SRRM2 – Serine/arginine repetitive matrix protein 2 in Homo sapiens (entries 1 to 271 of 2443)

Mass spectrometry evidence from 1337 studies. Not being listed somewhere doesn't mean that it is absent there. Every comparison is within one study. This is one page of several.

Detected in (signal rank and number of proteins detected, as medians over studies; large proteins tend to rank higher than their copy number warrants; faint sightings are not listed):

D283 Med cells  no. 65 of 9600 (1 study)
KBM-7 cells  no. 86 of 7500 (1 study)
GSC456 glioblastoma stem cells  no. 160 of 7000 (1 study)
DKFZ-BT40 cells  no. 150 of 5600 (1 study)
KM12L4a cells  no. 150 of 5600 (1 study)
DKFZ-BT66 cells  no. 150 of 5700 (1 study)
spleen  no. 120 of 3200 (1 study)
embryoid bodies  no. 190 of 7200 (1 study)
A549 cells (Homo sapiens with Simian adenovirus Y25 with Severe acute respiratory syndrome coronavirus 2)  no. 180 of 6400 (1 study)
RD cells (Homo sapiens with Enterovirus A71)  no. 130 of 2600 (1 study)
LS180 cells  no. 260 of 11000 (1 study)
ABC-1 cells  no. 150 of 3300 (1 study)
1321N1 cells  no. 270 of 11000 (1 study)
iPSC-derived neural cells  no. 250 of 8300 (1 study)
JJN-3 cells  no. 250 of 8400 (1 study)
embryonic stem cells  no. 230 of 7100 (6 studies, 220 to 1400)
Flp-In T-REx 293 cells  no. 260 of 8300 (1 study)
HCCLM3 cells  no. 220 of 5800 (1 study)
SU.86.86 cells  no. 250 of 7900 (1 study)
ovarian clear cell carcinoma cells  no. 220 of 6100 (1 study)
K029A cells  no. 240 of 6600 (1 study)
tumor  no. 230 of 6200 (1 study)
RERF-LC-KJ cells  no. 170 of 3300 (1 study)
MOLT-4 cells  no. 220 of 5600 (2 studies, 81 to 360)
naive pluripotent stem cells  no. 210 of 4300 (1 study)
KYSE-270 cells  no. 300 of 8300 (1 study)
testis  no. 250 of 5700 (1 study)
NCI-H929 cells  no. 310 of 8500 (1 study)
Patu-T cells  no. 180 of 2800 (1 study)
MCF7-TR cells  no. 120 of 1300 (1 study)
medulloblastoma tumor  no. 320 of 8300 (1 study)
SNU-C5 cells (Homo sapiens with Escherichia coli)  no. 340 of 9100 (1 study)
RH36 cells  no. 230 of 4300 (1 study)
SNU-C5 cells  no. 320 of 8000 (1 study)
NCM460 cells  no. 130 of 1300 (1 study)
cervical squamous cell carcinoma cells  no. 290 of 6300 (1 study)
HLE-B3 cells  no. 250 of 4600 (1 study)
CHP-212 cells  no. 160 of 1900 (1 study)
iPSC-derived neuronal cells  no. 330 of 7600 (1 study)
MRC-5 cells (Homo sapiens with Simian adenovirus Y25 with Severe acute respiratory syndrome coronavirus 2)  no. 290 of 5900 (1 study)
MEL202 R625G-DEG cells  no. 340 of 7900 (1 study)
NALM-6 cells  no. 350 of 8100 (1 study)
urothelial cells  no. 340 of 7500 (1 study)
KM12 cells  no. 290 of 5500 (2 studies, 240 to 350)
fibroblasts (Homo sapiens with Murine respirovirus)  no. 340 of 7300 (1 study)
MCF7 and T47D cells  no. 340 of 7400 (1 study)
WM-266-4 cells  no. 200 of 2500 (1 study)
urothelial cells (Homo sapiens with BK polyomavirus)  no. 350 of 7500 (1 study)
1BR3-hTERT cells  no. 350 of 7400 (1 study)
LM3 cells  no. 300 of 5300 (1 study)
MD55A3 cells  no. 360 of 7700 (1 study)
head and neck squamous cell carcinoma tumor  no. 390 of 9200 (1 study)
A2780 cells  no. 320 of 6100 (4 studies, 270 to 540)
SK-MEL-28 cells  no. 350 of 7000 (2 studies, 290 to 410)
urothelial tumor cells  no. 260 of 3700 (1 study)
RS4;11 cells  no. 320 of 5800 (1 study)
UT-7 cells  no. 330 of 5900 (1 study)
prostate tumor orthograft (Homo sapiens with Mus musculus)  no. 240 of 3000 (1 study)
lymphoblastoid cells  no. 260 of 3600 (2 studies, 120 to 410)
Expi293F cells  no. 260 of 3400 (1 study)
urothelial tumoroids  no. 280 of 3800 (1 study)
OMM2.3 cells  no. 260 of 3300 (1 study)
22Rv1 cells  no. 320 of 5100 (8 studies, middle half 270 to 480)
A673 cells  no. 350 of 5900 (2 studies, 92 to 600)
1411H cells  no. 210 of 2100 (1 study)
QBI-293 cells  no. 390 of 7000 (1 study)
cultured breast cell line  no. 400 of 6900 (1 study)
lymphoma cell lines  no. 450 of 9100 (1 study)
451Lu cells  no. 300 of 4000 (1 study)
medulloblastoma  no. 420 of 7700 (2 studies, 310 to 540)
KMS-34 cells  no. 330 of 4700 (1 study)
acute myeloid leukemia cells  no. 320 of 4300 (1 study)
HEK293T cells  no. 350 of 5100 (48 studies, middle half 250 to 610)
N/TERT-1 keratinocytes  no. 410 of 6900 (1 study)
A1847 cells  no. 330 of 4400 (1 study)
NCI-H23 cells  no. 360 of 5400 (2 studies, 340 to 390)
C-28/I2 cells  no. 310 of 3800 (1 study)
gastric cancer cell lines  no. 430 of 7500 (1 study)
cancer cell lines  no. 420 of 6900 (2 studies, 320 to 510)
EOL-1 cells  no. 390 of 5900 (1 study)
NT2-D1 cells  no. 360 of 4800 (1 study)
small airway  no. 270 of 2600 (1 study)
HEK293T cells (Homo sapiens with Severe acute respiratory syndrome coronavirus 2)  no. 380 of 5200 (1 study)
T-REx-293 cells  no. 440 of 7100 (2 studies, 340 to 540)
iPS cells  no. 300 of 3400 (5 studies, 290 to 550)
BeWo b30 cells  no. 330 of 4000 (1 study)
GP2d cells  no. 420 of 6200 (1 study)
Burkitt lymphoma tumor  no. 370 of 4900 (1 study)
OCI-AML5 cells  no. 410 of 5900 (1 study)
AC16 cells (Homo sapiens with Severe acute respiratory syndrome coronavirus 2)  no. 350 of 4400 (1 study)
OCI-AML2 cells  no. 390 of 5200 (2 studies)
PLB-985 cells  no. 410 of 5900 (1 study)
LP-1 cells  no. 490 of 8100 (1 study)
SUM159PT cells  no. 410 of 5600 (6 studies, 260 to 2200)
Flp-In 293 cells  no. 480 of 7700 (1 study)
ventricular zone  no. 280 of 2600 (1 study)
RKO cells  no. 400 of 5200 (9 studies, middle half 280 to 640)
LS174T cells  no. 380 of 4700 (2 studies, 340 to 420)
SK-N-BE(2) cells (Homo sapiens with Human alphaherpesvirus 3)  no. 410 of 5600 (1 study)
MDA-MB-435 cells  no. 250 of 2000 (1 study)
lentoid bodies  no. 520 of 8700 (1 study)
induced pluripotent stem cells  no. 460 of 7000 (20 studies, middle half 330 to 650)
NT2 cells  no. 440 of 6100 (2 studies, 250 to 620)
Hep3B2.1-7 cells  no. 460 of 6600 (1 study)
LM2 cells  no. 480 of 7400 (1 study)
HCT116 cells  no. 400 of 5100 (34 studies, middle half 290 to 580)
BJ-5ta cells  no. 460 of 6400 (1 study)
cortical plate  no. 290 of 2600 (1 study)
H441 cells  no. 500 of 7600 (3 studies, 430 to 1100)
H9 embryonic stem cells  no. 390 of 4600 (1 study)
PNT1A cells  no. 420 of 5300 (1 study)
HUVEC-CS cells  no. 440 of 5900 (1 study)
lung adenocarcinoma cells  no. 490 of 7100 (2 studies, 130 to 850)
MO3.13 cells  no. 240 of 1700 (3 studies, 46 to 780)
renal proximal tubular epithelial cells (Homo sapiens with BK polyomavirus)  no. 510 of 7500 (1 study)
renal proximal tubular epithelial cells  no. 510 of 7500 (1 study)
IGROV1 cells  no. 420 of 5200 (1 study)
SKOV3-IP1 cells  no. 470 of 6300 (1 study)
TEX cells  no. 480 of 6800 (1 study)
hESC-derived organoids  no. 500 of 7200 (1 study)
OPM-2 cells  no. 530 of 8100 (1 study)
HL-60 cells  no. 440 of 5400 (5 studies, 300 to 1400)
AMO-1 cells  no. 370 of 3900 (2 studies, 250 to 490)
HAP1 cells  no. 500 of 7000 (12 studies, middle half 350 to 610)
trophectoderm-like cells  no. 560 of 8600 (1 study)
pericytes (Homo sapiens with Severe acute respiratory syndrome coronavirus 2)  no. 490 of 6500 (1 study)
Mono-Mac-6 cells  no. 470 of 6000 (1 study)
NB1 cells  no. 560 of 8300 (2 studies, 180 to 940)
PL-21 cells  no. 460 of 5700 (1 study)
TT cells  no. 550 of 8100 (1 study)
aortic smooth muscle cells  no. 450 of 5300 (1 study)
OCI-AML3 cells  no. 410 of 4300 (3 studies, 330 to 1200)
neural stem cell spheroids  no. 320 of 2600 (1 study)
TIG-3 cells  no. 510 of 6700 (1 study)
HFFF-TERT fibroblasts (Homo sapiens with Human betaherpesvirus 5)  no. 520 of 7000 (2 studies, 390 to 660)
HK-2 cells (Homo sapiens with Severe acute respiratory syndrome coronavirus 2)  no. 410 of 4300 (1 study)
THP-1 cells (Homo sapiens with Semliki Forest virus)  no. 440 of 4900 (1 study)
MFM223 and MDA-MB-231 cells  no. 520 of 6900 (1 study)
HEK293T cells (Homo sapiens with Human immunodeficiency virus 2)  no. 180 of 820 (1 study)
ML-2 cells  no. 480 of 5800 (1 study)
Jurkat cells  no. 470 of 5600 (19 studies, middle half 370 to 1400)
SK-N-SH cells (Homo sapiens with Severe acute respiratory syndrome coronavirus 2)  no. 430 of 4600 (1 study)
EA.hy926 cells  no. 560 of 7900 (2 studies, 420 to 710)
A549 cells (Homo sapiens with Human adenovirus C serotype 5)  no. 480 of 5600 (1 study)
Huh7 cells (Homo sapiens with MERS coronavirus)  no. 540 of 6900 (1 study)
hTERT RPE-1 cells  no. 550 of 7100 (3 studies, 420 to 740)
NCI-H1975 cells  no. 480 of 5500 (2 studies, 280 to 690)
BT-549 cells  no. 500 of 5900 (4 studies, 110 to 760)
iPSC-derived cardiac cells  no. 540 of 6800 (1 study)
HEK293 cells  no. 490 of 5400 (53 studies, middle half 370 to 790)
KG-1 cells  no. 520 of 6000 (1 study)
JHOC-5 cells  no. 550 of 6900 (2 studies, 540 to 570)
RD cells  no. 590 of 7700 (2 studies, 260 to 920)
mammary xenograft tumor (Homo sapiens with Mus musculus)  no. 610 of 8100 (1 study)
MM6 cells  no. 520 of 5900 (1 study)
KG-1a cells  no. 520 of 6000 (1 study)
H1299 cells  no. 580 of 7300 (3 studies, 360 to 2500)
COR-L24 cells  no. 620 of 8500 (1 study)
SIG-M5 cells  no. 520 of 5800 (1 study)
brain microvascular endothelial cells  no. 480 of 4900 (5 studies, 300 to 600)
cultured cancer cells  no. 620 of 8300 (1 study)
colon cancer cells  no. 540 of 6100 (1 study)
HEK293 Flp-In cells  no. 640 of 8400 (1 study)
iPSC-derived cardiomyocyte differentiation culture  no. 460 of 4400 (1 study)
ERα-CALUX cells  no. 490 of 4700 (1 study)
CD4+ T cells  no. 510 of 5200 (4 studies, 400 to 1000)
SF188 cells  no. 370 of 2800 (1 study)
HEK293T cells (Homo sapiens with Human immunodeficiency virus 1)  no. 200 of 800 (1 study)
MM.1S cells  no. 540 of 5600 (8 studies, middle half 420 to 640)
fibroblasts (Homo sapiens with Human betaherpesvirus 5)  no. 590 of 6900 (1 study)
trophectoderm stem cells  no. 390 of 3000 (1 study)
HMC3 cells  no. 640 of 8100 (2 studies, 550 to 740)
Calu-3 cells  no. 620 of 7400 (2 studies, 470 to 770)
293T cells (Homo sapiens with Severe acute respiratory syndrome coronavirus 2)  no. 620 of 7600 (1 study)
pluripotent stem cell-derived neurons  no. 460 of 4100 (1 study)
U1 cells (Homo sapiens with Human immunodeficiency virus 1)  no. 580 of 6400 (1 study)
SW48 cells  no. 420 of 3400 (1 study)
CD8+ CAR-T cells  no. 590 of 6400 (1 study)
P12-ICHIKAWA cells  no. 420 of 3300 (1 study)
enteroids  no. 580 of 6300 (1 study)
THP-1 macrophages (Homo sapiens with Vaccinia virus)  no. 620 of 7200 (1 study)
pancreatic neuroendocrine neoplasm  no. 620 of 7000 (1 study)
ES-2 cells  no. 510 of 4800 (1 study)
SD-1 cells  no. 560 of 5700 (1 study)
HEK293A cells  no. 490 of 4400 (1 study)
neural stem cells  no. 680 of 8400 (2 studies, 590 to 770)
NCI-H1568 cells  no. 630 of 7200 (1 study)
EGI-1 cells  no. 570 of 5800 (1 study)
HSC-6 cells  no. 430 of 3200 (1 study)
SK-MEL-2 cells  no. 610 of 6600 (1 study)
293T cells  no. 560 of 5400 (2 studies, 450 to 660)
SUIT-2.028 cells  no. 320 of 1700 (1 study)
A549-ACE2 cells (Homo sapiens with Severe acute respiratory syndrome coronavirus 2)  no. 570 of 5700 (3 studies, 160 to 860)
kidney tubular epithelial cells  no. 730 of 9200 (1 study)
OV231 cells  no. 650 of 7200 (1 study)
iPSC-derived astrocytes  no. 630 of 6800 (4 studies, 520 to 770)
Hs 578T cells  no. 580 of 5600 (2 studies, 260 to 890)
DLD-1 cells  no. 470 of 3800 (9 studies, middle half 430 to 490)
KARPAS-45 cells  no. 450 of 3400 (1 study)
SK-N-SH cells  no. 440 of 3300 (1 study)
bladder cancer cell lines  no. 540 of 4900 (1 study)
U937 cells  no. 570 of 5400 (6 studies, 320 to 1400)
pericytes (Homo sapiens with Human immunodeficiency virus 1 with Severe acute respiratory syndrome coronavirus 2)  no. 620 of 6500 (1 study)
ALL-SIL cells  no. 440 of 3300 (1 study)
RMG-1 cells  no. 390 of 2500 (1 study)
A549-ACE2 cells  no. 580 of 5700 (3 studies, 160 to 860)
SET-2 cells  no. 600 of 5900 (1 study)
BT-20 cells  no. 700 of 8100 (1 study)
hCMEC/D3 cells  no. 580 of 5500 (2 studies, 300 to 860)
HSMM-C3 cells  no. 500 of 4100 (1 study)
colon organoids  no. 460 of 3300 (3 studies, 410 to 660)
Huh7 cells (Homo sapiens with Severe acute respiratory syndrome coronavirus 2)  no. 610 of 5900 (2 studies, 590 to 620)
THP-1 cells  no. 530 of 4400 (19 studies, middle half 380 to 810)
PSN1 cells  no. 750 of 8900 (1 study)
PEO1 cells  no. 630 of 6300 (1 study)
germinal vesicle oocytes  no. 620 of 6000 (1 study)
neural progenitor cells  no. 600 of 5700 (5 studies, 300 to 1600)
HCT-15 cells  no. 610 of 5900 (2 studies, 580 to 640)
MCF7 cells  no. 540 of 4600 (32 studies, middle half 390 to 740)
SW480 and SW620 cells  no. 480 of 3700 (1 study)
imBMEP-A cells  no. 470 of 3500 (1 study)
SH-SY5Y cells  no. 670 of 7100 (16 studies, middle half 600 to 1000)
SKM-1 cells  no. 620 of 6000 (1 study)
breast tumor  no. 520 of 4100 (7 studies, 390 to 1200)
SNU-423 cells  no. 660 of 6600 (1 study)
honeycomb cyst airway  no. 490 of 3500 (1 study)
MRC-5 cells  no. 560 of 4700 (2 studies, 300 to 830)
VL-17A cells  no. 640 of 6100 (1 study)
OVCAR-3 cells  no. 700 of 7300 (3 studies, 620 to 970)
HFF-1 cells (Homo sapiens with Human betaherpesvirus 5)  no. 580 of 5100 (1 study)
HFFF-TERT fibroblasts (Homo sapiens with human cytomegalovirus)  no. 620 of 5800 (1 study)
CCRF-CEM cells  no. 500 of 3600 (1 study)
breast cell lines  no. 400 of 2300 (1 study)
Huh7 cells  no. 690 of 6900 (13 studies, middle half 510 to 990)
SW1990 cells  no. 700 of 7000 (1 study)
A-498 cells  no. 610 of 5300 (2 studies, 470 to 750)
thymus  no. 460 of 3100 (1 study)
endothelial cells  no. 550 of 4300 (1 study)
colorectal cancer organoids  no. 660 of 6200 (3 studies, 480 to 1100)
memory T cells  no. 620 of 5500 (1 study)
chronic lymphocytic leukemia cells  no. 540 of 4000 (2 studies, 410 to 660)
Panc-1 cells  no. 620 of 5300 (9 studies, middle half 400 to 680)
ACH-3P cells  no. 430 of 2600 (1 study)
liver sinusoidal endothelial cells  no. 700 of 6800 (1 study)
Merkel cell carcinoma xenograft tumor (Homo sapiens with Mus musculus)  no. 880 of 11000 (1 study)
A431 cells  no. 760 of 8000 (2 studies, 460 to 1100)
iPSC-derived neurons  no. 700 of 6800 (6 studies, 410 to 1700)
SQ20B cells  no. 480 of 3200 (1 study)
SW620 cells  no. 690 of 6500 (5 studies, 370 to 1200)
NCI-H838 cells  no. 480 of 3100 (1 study)
EBC-1 cells  no. 600 of 5000 (2 studies, 340 to 870)
SK-OV-3 cells  no. 500 of 3400 (6 studies, 130 to 860)
neuroblastoma cells  no. 440 of 2700 (2 studies, 420 to 470)
LNCaP AI cells  no. 710 of 6700 (1 study)
tumor pericytes  no. 640 of 5600 (1 study)
ME-1 cells  no. 660 of 5800 (1 study)
HEL92.1.7 cells  no. 670 of 5800 (1 study)
LNCaP cells  no. 620 of 5000 (8 studies, middle half 550 to 910)
OVCAR-8 cells  no. 680 of 6000 (3 studies, 410 to 1000)
embryo  no. 300 of 1200 (1 study)
MNT-1 cells  no. 670 of 5800 (2 studies, 350 to 990)
U251 cells  no. 650 of 5400 (3 studies, 420 to 920)
colorectal adenoma  no. 640 of 5200 (2 studies, 570 to 700)
MDA-MB-231 cells  no. 570 of 4200 (39 studies, middle half 390 to 1000)
ACHN cells  no. 520 of 3400 (1 study)
LS1034 cells  no. 790 of 7900 (1 study)
kidney endothelial cells  no. 820 of 8500 (1 study)
brain endothelial cells  no. 820 of 8500 (1 study)
K562 cells  no. 690 of 5900 (23 studies, middle half 440 to 930)
Caco-2 cells (Homo sapiens with Severe acute respiratory syndrome coronavirus 2)  no. 640 of 5100 (4 studies, 410 to 1200)
MIA PaCa-2 cells  no. 640 of 5100 (13 studies, middle half 410 to 800)